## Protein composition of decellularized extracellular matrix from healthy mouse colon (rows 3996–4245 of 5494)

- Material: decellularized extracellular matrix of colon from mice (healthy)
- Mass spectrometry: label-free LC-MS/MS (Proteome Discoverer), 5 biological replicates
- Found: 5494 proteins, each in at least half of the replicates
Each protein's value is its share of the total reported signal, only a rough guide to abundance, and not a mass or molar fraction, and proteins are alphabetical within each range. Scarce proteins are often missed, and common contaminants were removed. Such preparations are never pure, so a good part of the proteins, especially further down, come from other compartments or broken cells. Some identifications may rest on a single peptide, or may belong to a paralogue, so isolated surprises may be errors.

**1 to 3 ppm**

| gene | protein | known location |
| --- | --- | --- |
| Abcc3 | ATP-binding cassette sub-family C member 3 | basolateral cell membrane and basal cell membrane |
| Abraxas2 | BRISC complex subunit Abraxas 2 | cytoplasm and nucleus |
| Acat1 | Acetyl-CoA acetyltransferase, mitochondrial | mitochondrion |
| Acd | Adrenocortical dysplasia protein | nucleus and chromosome |
| Aco2 | Aconitate hydratase, mitochondrial | mitochondrion |
| Acvr1b | Activin receptor type-1B | cell membrane |
| Adgre1 | Adhesion G protein-coupled receptor E1 | cell membrane |
| Aff1 | AF4/FMR2 family member 1 | nucleus |
| Aftph | Aftiphilin | cytoplasm and perinuclear region |
| Ago1 | Protein argonaute-1 | cytoplasm and p-body |
| Aida | Axin interactor, dorsalization-associated protein |  |
| Alg1 | Chitobiosyldiphosphodolichol beta-mannosyltransferase | endoplasmic reticulum |
| Alg10b | Dol-P-Glc:Glc(2)Man(9)GlcNAc(2)-PP-Dol alpha-1,2-glucosyltransferase | endoplasmic reticulum |
| Ankrd54 | Ankyrin repeat domain-containing protein 54 | nucleus and cytoplasm |
| Ap1m1 | AP-1 complex subunit mu-1 | Golgi and cytoplasmic vesicle |
| Apba3 | Amyloid-beta A4 precursor protein-binding family A member 3 | cytoplasm and perinuclear region |
| Apoa4 | Apolipoprotein A-IV | secreted |
| Arhgap26 | Rho GTPase-activating protein 26 | cell junction and focal adhesion |
| Arhgap29 | Rho GTPase-activating protein 29 |  |
| Arhgdib | Rho GDP-dissociation inhibitor 2 | cytoplasm and cytosol |
| Arhgef3 | Rho guanine nucleotide exchange factor 3 | cytoplasm |
| Arid5a | AT-rich interactive domain-containing protein 5A | nucleus |
| Atg2b | Autophagy-related protein 2 homolog B | preautophagosomal structure membrane and lipid droplet |
| Bcl2l11 | Bcl-2-like protein 11 | membrane and mitochondrion |
| Begain | Brain-enriched guanylate kinase-associated protein | cytoplasm and membrane |
| Blk | Tyrosine-protein kinase Blk | cell membrane |
| Blvra | Biliverdin reductase A | cytoplasm and cytosol |
| Bpnt1 | 3'(2'),5'-bisphosphate nucleotidase 1 |  |
| C1qtnf1 | Complement C1q tumor necrosis factor-related protein 1 | secreted |
| Camk1 | Calcium/calmodulin-dependent protein kinase type 1 | cytoplasm and nucleus |
| Capn5 | Calpain-5 |  |
| Card10 | Caspase recruitment domain-containing protein 10 |  |
| Carmil1 | F-actin-uncapping protein LRRC16A | cytoplasm and cytoskeleton |
| Cbfb | Core-binding factor subunit beta | nucleus |
| Ccdc102a | Coiled-coil domain-containing protein 102A |  |
| Ccdc47 | PAT complex subunit CCDC47 | endoplasmic reticulum and rough endoplasmic reticulum membrane |
| Ccny | Cyclin-Y | cell membrane |
| Cd302 | CD302 antigen | membrane and cell projection |
| Cd59a | CD59A glycoprotein | cell membrane and secreted |
| Cdk6 | Cyclin-dependent kinase 6 | cytoplasm and nucleus |
| Ceacam10 | Cell adhesion molecule CEACAM10 | secreted and extracellular space |
| Cela2a | Chymotrypsin-like elastase family member 2A | secreted |
| Cep63 | Centrosomal protein of 63 kDa | cytoplasm and cytoskeleton |
| Chordc1 | Cysteine and histidine-rich domain-containing protein 1 |  |
| Clip2 | CAP-Gly domain-containing linker protein 2 | cytoplasm and cytoskeleton |
| Cnot10 | CCR4-NOT transcription complex subunit 10 | cytoplasm and nucleus |
| Cops4 | COP9 signalosome complex subunit 4 | cytoplasm and nucleus |
| Cops6 | COP9 signalosome complex subunit 6 | cytoplasm and nucleus |
| Copz1 | Coatomer subunit zeta-1 | cytoplasm and Golgi |
| Cox7a2 | Cytochrome c oxidase subunit 7A2, mitochondrial | mitochondrion |
| Cript | Cysteine-rich PDZ-binding protein | cytoplasm and synapse |
| Cst8 | Cystatin-8 | secreted |
| Cyrib | CYFIP-related Rac1 interactor B | membrane and mitochondrion |
| Dact3 | Dapper homolog 3 |  |
| Dag1 | Dystroglycan 1 | secreted and extracellular space |
| Dcaf13 | DDB1- and CUL4-associated factor 13 | nucleus and nucleolus |
| Dchs1 | Protocadherin-16 | cell membrane |
| Dcp1b | mRNA-decapping enzyme 1B | cytoplasm and nucleus |
| Dennd1c | DENN domain-containing protein 1C | cytoplasm and cytosol |
| Dgkd | Diacylglycerol kinase delta | cell membrane and membrane |
| Dlg1 | Disks large homolog 1 | cell membrane and basolateral cell membrane |
| Dnajc24 | DnaJ homolog subfamily C member 24 | cytoplasm and cytoskeleton |
| Dock1 | Dedicator of cytokinesis protein 1 | cytoplasm and membrane |
| Dock5 | Dedicator of cytokinesis protein 5 | cytoplasm and cell membrane |
| Dpm1 | Dolichol-phosphate mannosyltransferase subunit 1 | endoplasmic reticulum |
| Dsg3 | Desmoglein-3 | cell membrane and cell junction |
| Eef1b | Elongation factor 1-beta |  |
| Eif1ax | Eukaryotic translation initiation factor 1A, X-chromosomal | cytoplasm |
| Eif4h | Eukaryotic translation initiation factor 4H | cytoplasm and perinuclear region |
| Eloa | Elongin-A | nucleus |
| Emilin3 | EMILIN-3 | secreted and extracellular space |
| Engase | Cytosolic endo-beta-N-acetylglucosaminidase | cytoplasm and cytosol |
| Enpp1 | Ectonucleotide pyrophosphatase/phosphodiesterase family member 1 | cell membrane and basolateral cell membrane |
| Epb41l1 | Band 4.1-like protein 1 | cytoplasm and cytoskeleton |
| Erf | ETS domain-containing transcription factor ERF | nucleus |
| Exosc4 | Exosome complex component RRP41 | cytoplasm and nucleus |
| F13b | Coagulation factor XIII B chain | secreted |
| Fam91a1 | Protein FAM91A1 | Golgi and cytoplasmic vesicle |
| Fkbp10 | Peptidyl-prolyl cis-trans isomerase FKBP10 | endoplasmic reticulum |
| Flywch1 | FLYWCH-type zinc finger-containing protein 1 | nucleus and chromosome |
| Fn3krp | Ketosamine-3-kinase |  |
| Foxo3 | Forkhead box protein O3 | cytoplasm and cytosol |
| Fto | Alpha-ketoglutarate-dependent dioxygenase FTO | nucleus and cytoplasm |
| Galc | Galactocerebrosidase | lysosome |
| Galnt7 | N-acetylgalactosaminyltransferase 7 | Golgi |
| Gata6 | Transcription factor GATA-6 | nucleus |
| Gatad2a | Transcriptional repressor p66 alpha | nucleus and chromosome |
| Get4 | Golgi to ER traffic protein 4 homolog | cytoplasm and cytosol |
| Gfer | FAD-linked sulfhydryl oxidase ALR | mitochondrion |
| Gosr2 | Golgi SNAP receptor complex member 2 | Golgi and endoplasmic reticulum |
| H1-2 | Histone H1.2 | nucleus and chromosome |
| Hamp | Hepcidin | secreted |
| Hdc | Histidine decarboxylase |  |
| Herpud1 | Homocysteine-responsive endoplasmic reticulum-resident ubiquitin-like domain member 1 protein | endoplasmic reticulum |
| Hint1 | Adenosine 5'-monophosphoramidase HINT1 | cytoplasm and nucleus |
| Hlx | H2.0-like homeobox protein | nucleus |
| Hnrnpdl | Heterogeneous nuclear ribonucleoprotein D-like | nucleus and cytoplasm |
| Idi1 | Isopentenyl-diphosphate Delta-isomerase 1 | peroxisome |
| Ifi35 | Interferon-induced 35 kDa protein homolog | cytoplasm and nucleus |
| Igfbp5 | Insulin-like growth factor-binding protein 5 | secreted and cytoplasm |
| Ighg2b | Immunoglobulin heavy constant gamma 2B | cell membrane and secreted |
| Ikbke | Inhibitor of nuclear factor kappa-B kinase subunit epsilon | cytoplasm and nucleus |
| Ilf2 | Interleukin enhancer-binding factor 2 | nucleus and nucleolus |
| Inpp5f | Phosphatidylinositide phosphatase SAC2 | membrane and clathrin-coated pit |
| Inppl1 | Phosphatidylinositol 3,4,5-trisphosphate 5-phosphatase 2 | cytoplasm and cytosol |
| Ints11 | Integrator complex subunit 11 | nucleus and cytoplasm |
| Ints8 | Integrator complex subunit 8 | nucleus and chromosome |
| Irf3 | Interferon regulatory factor 3 | cytoplasm and nucleus |
| Irf7 | Interferon regulatory factor 7 | nucleus and cytoplasm |
| Jakmip1 | Janus kinase and microtubule-interacting protein 1 | cytoplasm and cytoskeleton |
| Kat2b | Histone acetyltransferase KAT2B | nucleus and cytoplasm |
| Kiaa2013 | Uncharacterized protein KIAA2013 | membrane |
| Klf16 | Krueppel-like factor 16 | nucleus |
| Klhl23 | Kelch-like protein 23 |  |
| Lamtor1 | Ragulator complex protein LAMTOR1 | lysosome and late endosome membrane |
| Lime1 | Lck-interacting transmembrane adapter 1 | cell membrane |
| Lipt1 | Lipoyl amidotransferase LIPT1, mitochondrial | mitochondrion |
| Lpl | Lipoprotein lipase | cell membrane and secreted |
| Lrrc58 | Leucine-rich repeat-containing protein 58 |  |
| Lsm14b | Protein LSM14 homolog B | cytoplasm and cytoplasmic ribonucleoprotein granule |
| Ly6a | Lymphocyte antigen 6A-2/6E-1 | cell membrane |
| Lyar | Cell growth-regulating nucleolar protein | nucleus and nucleolus |
| Mamdc2 | MAM domain-containing protein 2 | secreted and extracellular space |
| Mast2 | Microtubule-associated serine/threonine-protein kinase 2 | membrane and cytoplasm |
| Mast3 | Microtubule-associated serine/threonine-protein kinase 3 | cytoplasm |
| Med12 | Mediator of RNA polymerase II transcription subunit 12 | nucleus |
| Med15 | Mediator of RNA polymerase II transcription subunit 15 | cytoplasm and nucleus |
| Mefv | Pyrin | cytoplasm and cytoskeleton |
| Mex3c | RNA-binding E3 ubiquitin-protein ligase MEX3C | nucleus and cytoplasm |
| Mfsd8 | Major facilitator superfamily domain-containing protein 8 | endosome membrane and lysosome |
| Mgll | Monoglyceride lipase | cytoplasm and cytosol |
| Mgp | Matrix Gla protein | secreted |
| Mphosph9 | M-phase phosphoprotein 9 | cytoplasm and cytoskeleton |
| Mrpl19 | Large ribosomal subunit protein bL19m | mitochondrion |
| Mrpl35 | Large ribosomal subunit protein bL35m | mitochondrion |
| Mtmr6 | Phosphatidylinositol-3,5-bisphosphate 3-phosphatase MTMR6 | cytoplasm and endoplasmic reticulum |
| Mtus1 | Microtubule-associated tumor suppressor 1 homolog | mitochondrion and Golgi |
| Ncbp2 | Nuclear cap-binding protein subunit 2 | nucleus and cytoplasm |
| Nckap5l | Nck-associated protein 5-like | cytoplasm and cytoskeleton |
| Ndor1 | NADPH-dependent diflavin oxidoreductase 1 | cytoplasm and perinuclear region |
| Nelfb | Negative elongation factor B | nucleus |
| Nf2 | Merlin | cell membrane and cell projection |
| Nfyc | Nuclear transcription factor Y subunit gamma | nucleus |
| Noc3l | Nucleolar complex protein 3 homolog | nucleus and nucleolus |
| Npepps | Puromycin-sensitive aminopeptidase | cytoplasm and cytosol |
| Nt5c3a | Cytosolic 5'-nucleotidase 3A | cytoplasm |
| Oasl1 | 2'-5'-oligoadenylate synthase-like protein 1 | nucleus and nucleolus |
| Obscn | Obscurin | cytoplasm and myofibril |
| Olfm4 | Olfactomedin-4 | secreted and extracellular space |
| P01663 | Ig kappa chain V-III region PC 4050 |  |
| P01750 | Ig heavy chain V region 102 |  |
| Pafah1b1 | Platelet-activating factor acetylhydrolase IB subunit beta | cytoplasm and cytoskeleton |
| Papss1 | Bifunctional 3'-phosphoadenosine 5'-phosphosulfate synthase 1 |  |
| Park7 | Parkinson disease protein 7 homolog | cell membrane and cytoplasm |
| Parvg | Gamma-parvin | cell junction and focal adhesion |
| Paxip1 | PAX-interacting protein 1 | nucleus and chromosome |
| Pcid2 | PCI domain-containing protein 2 | cytoplasm and nucleus |
| Pde8a | High affinity cAMP-specific and IBMX-insensitive 3',5'-cyclic phosphodiesterase 8A |  |
| Pdgfa | Platelet-derived growth factor subunit A | secreted |
| Pfdn6 | Prefoldin subunit 6 |  |
| Phaf1 | Phagosome assembly factor 1 | cytoplasm and preautophagosomal structure |
| Pias2 | E3 SUMO-protein ligase PIAS2 | nucleus and pml body |
| Pld2 | Phospholipase D2 | cell membrane |
| Plod3 | Multifunctional procollagen lysine hydroxylase and glycosyltransferase LH3 | rough endoplasmic reticulum and endoplasmic reticulum |
| Ppil3 | Peptidyl-prolyl cis-trans isomerase-like 3 |  |
| Prkd1 | Serine/threonine-protein kinase D1 | cytoplasm and cell membrane |
| Proc | Vitamin K-dependent protein C | secreted and Golgi |
| Prp4k | Serine/threonine-protein kinase PRP4 homolog | nucleus and chromosome |
| Prxl2a | Peroxiredoxin-like 2A | cytoplasm and secreted |
| Prxl2c | Peroxiredoxin-like 2C |  |
| Pstpip1 | Proline-serine-threonine phosphatase-interacting protein 1 | cytoplasm and perinuclear region |
| Ptcd3 | Small ribosomal subunit protein mS39 | mitochondrion |
| Ptpa | Serine/threonine-protein phosphatase 2A activator | cytoplasm and nucleus |
| Ptrh2 | Peptidyl-tRNA hydrolase 2, mitochondrial | mitochondrion |
| Pus1 | Pseudouridylate synthase 1 homolog | nucleus and cytoplasm |
| Q9CYI0 | Protein Njmu-R1 |  |
| Rab11fip4 | Rab11 family-interacting protein 4 | recycling endosome membrane and cleavage furrow |
| Rab20 | Ras-related protein Rab-20 | cytoplasmic vesicle and phagosome |
| Rab7b | Ras-related protein Rab-7b | late endosome and lysosome |
| Ralgapa1 | Ral GTPase-activating protein subunit alpha-1 | cytoplasm and nucleus |
| Rars2 | Probable arginine--tRNA ligase, mitochondrial | mitochondrion |
| Rbpms | RNA-binding protein with multiple splicing | nucleus and cytoplasm |
| Resf1 | Retroelement silencing factor 1 | nucleus |
| Rftn1 | Raftlin | cell membrane and cytoplasm |
| Rgs10 | Regulator of G-protein signaling 10 | cytoplasm and cytosol |
| Rimoc1 | RAB7A-interacting MON1-CCZ1 complex subunit 1 | cytoplasm and cytosol |
| Rnf41 | E3 ubiquitin-protein ligase NRDP1 |  |
| Rpa3 | Replication protein A 14 kDa subunit | nucleus |
| Rpusd1 | RNA pseudouridylate synthase domain-containing protein 1 |  |
| Rtf2 | Replication termination factor 2 | chromosome |
| S100a4 | Protein S100-A4 | secreted and nucleus |
| S100a9 | Protein S100-A9 | secreted and cytoplasm |
| Sae1 | SUMO-activating enzyme subunit 1 | nucleus |
| Samd9l | Sterile alpha motif domain-containing protein 9-like | early endosome and mitochondrion |
| Serinc3 | Serine incorporator 3 | cell membrane and Golgi |
| Serinc5 | Serine incorporator 5 | cell membrane |
| Shtn1 | Shootin-1 | perikaryon and cell projection |
| Sin3b | Paired amphipathic helix protein Sin3b | nucleus |
| Sirt6 | NAD-dependent protein deacylase sirtuin-6 | nucleus and chromosome |
| Slc25a20 | Mitochondrial carnitine/acylcarnitine carrier protein | mitochondrion |
| Smc5 | Structural maintenance of chromosomes protein 5 | nucleus and chromosome |
| Smg6 | Telomerase-binding protein EST1A | nucleus and nucleolus |
| Spen | Msx2-interacting protein | nucleus |
| Srsf1 | Serine/arginine-rich splicing factor 1 | cytoplasm and nucleus |
| Srsf2 | Serine/arginine-rich splicing factor 2 | nucleus and nucleoplasm |
| St3gal4 | CMP-N-acetylneuraminate-beta-galactosamide-alpha-2,3-sialyltransferase 4 | Golgi |
| Surf6 | Surfeit locus protein 6 | nucleus and nucleoplasm |
| Suz12 | Polycomb protein Suz12 | nucleus and chromosome |
| Swap70 | Switch-associated protein 70 | cytoplasm and cell membrane |
| Syt15 | Synaptotagmin-15 | membrane |
| Tacc3 | Transforming acidic coiled-coil-containing protein 3 | cytoplasm and cytoskeleton |
| Taf5l | TAF5-like RNA polymerase II p300/CBP-associated factor-associated factor 65 kDa subunit 5L | nucleus |
| Tbc1d10c | Carabin |  |
| Tek | Angiopoietin-1 receptor | cell membrane and cell junction |
| Tial1 | Nucleolysin TIAR | nucleus and cytoplasm |
| Timm44 | Mitochondrial import inner membrane translocase subunit TIM44 | mitochondrion |
| Tiparp | Protein mono-ADP-ribosyltransferase TIPARP | nucleus |
| Tlk2 | Serine/threonine-protein kinase tousled-like 2 | nucleus and nucleoplasm |
| Tm9sf1 | Transmembrane 9 superfamily member 1 | lysosome and cytoplasmic vesicle |
| Tnfaip2 | Tumor necrosis factor alpha-induced protein 2 |  |
| Tnfsf14 | Tumor necrosis factor ligand superfamily member 14 | cell membrane and secreted |
| Trpv2 | Transient receptor potential cation channel subfamily V member 2 | cell membrane and cytoplasm |
| Tspan8 | Tetraspanin-8 | cell membrane |
| Tspan9 | Tetraspanin-9 | membrane |
| Ttc21a | Tetratricopeptide repeat protein 21A |  |
| Tubgcp4 | Gamma-tubulin complex component 4 | cytoplasm and cytoskeleton |
| Ube2j1 | Ubiquitin-conjugating enzyme E2 J1 | endoplasmic reticulum |
| Ube2l3 | Ubiquitin-conjugating enzyme E2 L3 | nucleus and cytoplasm |
| Ublcp1 | Ubiquitin-like domain-containing CTD phosphatase 1 | nucleus |
| Usp26 | Ubiquitin carboxyl-terminal hydrolase 26 | nucleus and cytoplasm |
| Utp14a | U3 small nucleolar RNA-associated protein 14 homolog A | nucleus and nucleolus |
| Vbp1 | Prefoldin subunit 3 | cytoplasm and nucleus |
| Virma | Protein virilizer homolog | nucleus and nucleoplasm |
| Vps25 | Vacuolar protein-sorting-associated protein 25 | cytoplasm and endosome membrane |
| Vstm4 | V-set and transmembrane domain-containing protein 4 | cell membrane and secreted |
| Wdr90 | WD repeat-containing protein 90 | cytoplasm and cytoskeleton |
| Wnk2 | Serine/threonine-protein kinase WNK2 | cytoplasm and cell membrane |
| Zbtb7b | Zinc finger and BTB domain-containing protein 7B | nucleus |
| Zc2hc1a | Zinc finger C2HC domain-containing protein 1A |  |
| Zc3hav1l | Zinc finger CCCH-type antiviral protein 1-like |  |
| Zfand3 | AN1-type zinc finger protein 3 |  |
| Zfhx3 | Zinc finger homeobox protein 3 | nucleus and cytoplasm |
| Zkscan3 | Zinc finger protein with KRAB and SCAN domains 3 | nucleus and cytoplasm |
| Zmpste24 | CAAX prenyl protease 1 homolog | endoplasmic reticulum and nucleus |
| Znf106 | Zinc finger protein 106 | nucleus and nucleolus |
| Znf24 | Zinc finger protein 24 | nucleus |
| Znf276 | Zinc finger protein 276 | nucleus and chromosome |
| Znf451 | E3 SUMO-protein ligase ZNF451 | nucleus and pml body |
| Znrd2 | Protein ZNRD2 | cytoplasm |
| Zyg11b | Protein zyg-11 homolog B |  |